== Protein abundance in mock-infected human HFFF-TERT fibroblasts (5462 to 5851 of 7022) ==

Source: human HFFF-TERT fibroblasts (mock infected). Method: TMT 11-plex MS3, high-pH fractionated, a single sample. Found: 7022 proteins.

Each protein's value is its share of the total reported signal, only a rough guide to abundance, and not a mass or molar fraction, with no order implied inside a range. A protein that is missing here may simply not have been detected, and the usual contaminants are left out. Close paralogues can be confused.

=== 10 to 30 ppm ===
- AAAS
- AASS
- ABHD11
- ABT1
- ACAP3
- ACBD7
- ACTR5
- ACYP2
- ADAM12
- AGA
- AGPAT4
- AKAP1
- AKT1S1
- ALKBH1
- ANGPTL4
- APBA1
- ARAF
- ARL14EP
- ASNSD1
- ATG101
- ATG14
- ATN1
- AURKA
- B4GALT7
- BAD
- BAP1
- BCAS2
- BCKDHA
- BCL7B
- BLOC1S2
- BLTP3A
- BMP1
- BRD1
- BRF1
- BTBD2
- BUB1B
- BUD23
- C1orf174
- C1orf50
- C2CD2
- C7orf25
- C8orf33
- CACNB3
- CAMK4
- CASP2
- CASP8
- CCDC117
- CCDC174
- CCDC71
- CCNT2
- CCPG1
- CD40
- CD82
- CDK16
- CDK4
- CDK5RAP1
- CDKN2C
- CENPE
- CEP120
- CEP152
- CHEK2
- CHPF2
- CHTF18
- CIBAR1
- CKS2
- CLEC3B
- CLIC6
- CMC2
- CMTM3
- CNOT7
- COA5
- COG8
- COMMD7
- COPRS
- COQ3
- CPEB4
- CPNE7
- CROCC2
- CSNK1D
- CXorf38
- CYBRD1
- CYP27A1
- D2HGDH
- DAPK2
- DCHS1
- DCLK1
- DDA1
- DDX55
- DENND4A
- DFFB
- DHRS4L1
- DIPK2A
- DNAJC19
- DPH2
- DPH6
- DPY19L4
- DUSP11
- EAPP
- ELAVL4
- ELF1
- ELL2
- ELOVL5
- EMC10
- ENOSF1
- EPHA5
- ERGIC2
- FAIM
- FAM234A
- FANCI
- FCGRT
- FERMT1
- FGFR1
- FIS1
- FLAD1
- FPGS
- FPGT
- FTSJ1
- GAB2
- GALNS
- GDE1
- GHDC
- GLI2
- GMEB1
- GOLGA7
- GPSM2
- GRAMD1B
- GSE1
- GSTZ1
- GYPC
- H3C15
- HAUS6
- HBP1
- HCFC2
- HEATR6
- HIVEP2
- HMG20B
- HSDL1
- HUS1
- IFITM3
- IFT74
- INO80E
- INPP4A
- INSR
- INTS10
- INTS2
- IRF3
- ISOC2
- JUN
- JUND
- KAT8
- KBTBD2
- KCTD21
- KDM2B
- KEAP1
- KHDC4
- KIAA0930
- KIF20B
- KIFC3
- KLHL11
- KMT2E
- LDAH
- LENG8
- LMO4
- LONP2
- LRRC17
- LZTFL1
- MAFK
- MAML1
- MAML2
- MAP3K3
- MAP9
- MAPKBP1
- MARCHF5
- MBNL2
- MCL1
- MDFIC
- MED20
- MED25
- MED30
- MED4
- MEGF6
- MEGF8
- MERTK
- MGRN1
- MID2
- MINDY3
- MKNK1
- MKRN1
- MNAT1
- MOB2
- MPP7
- MRM3
- MRPS14
- MRPS17
- MSL3
- MT-CO2
- MTMR1
- NAA40
- NACAD
- NACC2
- NADSYN1
- NAGLU
- NBEAL1
- NBR1
- NCAPH2
- NCDN
- NCOA6
- NDUFC1
- NDUFC2
- NEMP1
- NFKBIE
- NHLRC3
- NISCH
- NIT1
- NLGN1
- NPEPL1
- NR2C2AP
- NSD1
- NSMAF
- NSUN5
- NUFIP1
- NXT1
- OCIAD2
- OGFOD3
- ORC3
- ORC5
- OSGEP
- OTUD7B
- OXSM
- PAN3
- PAXIP1
- PCBD2
- PCBP4
- PCCB
- PCTP
- PDZD8
- PHF1
- PHYH
- PIH1D1
- PJA2
- PLD1
- PLEKHA1
- PLEKHA3
- PLEKHG2
- PLEKHO1
- PNPLA2
- POLD3
- POLI
- POLR2G
- POLR2J
- POMGNT1
- POMP
- PRR11
- PRR5L
- PSEN1
- PSMG4
- PTCD1
- PTOV1
- PTPRA
- PTS
- PUS7L
- R3HDM2
- RAB3D
- RAB8B
- RAC2
- RAD1
- RALGAPA2
- RAMAC
- RANGRF
- RBM45
- RBMXL1
- RC3H2
- RELL1
- RGS10
- RGS19
- RHBDD2
- RIC8B
- RIN2
- RIOK1
- RIT1
- RPGRIP1L
- RPL26L1
- RPS6KC1
- RREB1
- RSBN1
- RSRC2
- RWDD1
- SARAF
- SCD5
- SELENOH
- SEPHS2
- SEPTIN6
- SETD7
- SGSM3
- SH3RF3
- SHC3
- SIAE
- SIAH1
- SLBP
- SLC25A15
- SLC2A3
- SLC44A1
- SLC67A1
- SMAD5
- SMPD1
- SNIP1
- SNRPD1
- SNX11
- SNX14
- SNX15
- SPINDOC
- SPOP
- SPRY4
- SPTB
- SRXN1
- STEEP1
- STIM2
- STOML1
- STX10
- STX17
- STXBP6
- SUPT4H1
- SYTL4
- SYVN1
- TAF3
- TANGO6
- TAPBPL
- TBC1D1
- TBC1D9
- TBPL1
- TCF12
- TCF4
- TCIRG1
- TENT5A
- THADA
- THG1L
- TIMM8B
- TLE5
- TMCO1
- TMCO4
- TMEM126A
- TMEM160
- TMEM181
- TMEM245
- TMEM38B
- TMEM41B
- TMEM87B
- TNIP2
- TNKS
- TRAF1
- TRAPPC1
- TRIM24
- TRIM65
- TRMT10A
- TRPM4
- TSEN2
- TSR2
- TTC17
- TTK
- TTPAL
- TTYH3
- TUSC3
- TWSG1
- UBE2J2
- UBE2Q2
- UBE2R2
- UBL3
- USP20
- UXS1
- VAMP3
- VKORC1
- WDR81
- WDTC1
- XYLB
- YIPF3
- ZBTB14
- ZC3H6
- ZCCHC3
- ZDHHC5
- ZDHHC6
- ZFAND1
- ZFAND5
- ZMAT5
- ZNF280D
- ZNF460
- ZNF581
- ZNF618
- ZNHIT6
- ZNRF2
- ZSCAN18